## Lavage fluid metabolites two weeks after intratracheal bleomycin in male C57BL/6 mice (negative mode)

Bleomycin delivered into the trachea injures the lung and triggers inflammation followed by fibrosis. Two weeks after dosing, inflammation is subsiding and fibrotic remodelling is under way. Cell-free bronchoalveolar lavage fluid from bleomycin-treated and saline-treated male C57BL/6 mice was compared by untargeted reversed-phase LC-MS/MS in negative ion mode.

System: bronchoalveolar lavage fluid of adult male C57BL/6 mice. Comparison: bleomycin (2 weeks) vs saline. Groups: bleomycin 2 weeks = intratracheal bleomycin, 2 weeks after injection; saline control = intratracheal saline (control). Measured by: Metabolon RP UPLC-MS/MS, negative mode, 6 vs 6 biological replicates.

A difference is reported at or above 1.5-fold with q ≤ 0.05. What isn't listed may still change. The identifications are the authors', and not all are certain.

Of 41 compounds compared, 34 were higher and none lower in “bleomycin 2 weeks” than in “saline control”.

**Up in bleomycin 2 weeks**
p-Cresol sulfate: 31x, 6/6 agree; Indoxyl sulfate: 14x, 6/6 agree; Equol sulfate: 13x, 6/6 agree; LPE P-16:0 (tentative): 11x, 6/6 agree; MG 16:1 (tentative): 10x, 6/6 agree; LPE 16:0: 7.2x, 6/6 agree; Phenylacetylglycine: 6.4x, 6/6 agree; Phenol sulfate: 6.2x, 6/6 agree; Histidine: 5.1x, 6/6 agree; MG 18:2: 5x, 6/6 agree; Arachidonic acid: 4.7x, 6/6 agree; Hippuric acid: 4.4x, 6/6 agree; Linoleic acid: 4x, 6/6 agree; Catechol sulfate: 3.7x, 6/6 agree; FA 18:3: 3.3x, 6/6 agree; Citric acid: 3.2x, 6/6 agree.
1,5-Anhydroglucitol: 3.1x, 6/6 agree; 2'-Deoxyuridine: 3.1x, 6/6 agree; Aconitic acid: 3.1x, 6/6 agree; 3-(4-Hydroxyphenyl)lactic acid: 3x, 6/6 agree; Methyl glucopyranoside: 2.9x, 6/6 agree; Pseudouridine: 2.8x, 6/6 agree; MG 18:1: 2.6x, 6/6 agree; N-Acetylmethionine: 2.5x, 6/6 agree; Uric acid: 2.5x, 6/6 agree; Cytidine: 2.5x, 6/6 agree; Oleic acid or Vaccenic acid: 2.3x, 6/6 agree; LPG 16:0 (tentative): 2.2x, 6/6 agree; 2-Aminophenol sulfate: 2.2x, 6/6 agree; Sulfate (tentative): 2.1x, 6/6 agree; Malic acid: 2.1x, 6/6 agree; Thymidine: 2.1x, 6/6 agree.
Uridine: 2x, 6/6 agree; Methionine: 1.9x, 6/6 agree.

Sulfated microbial co-metabolites lead the increases: p-cresol sulfate about 31-fold, indoxyl sulfate about 13.5-fold and equol sulfate about 12.7-fold. Lysophospholipids (LPE 16:0, LPE P-16:0) and monoacylglycerols also rise. Because these sulfates are carried in blood, the increases may largely reflect increased vascular leak into injured alveoli.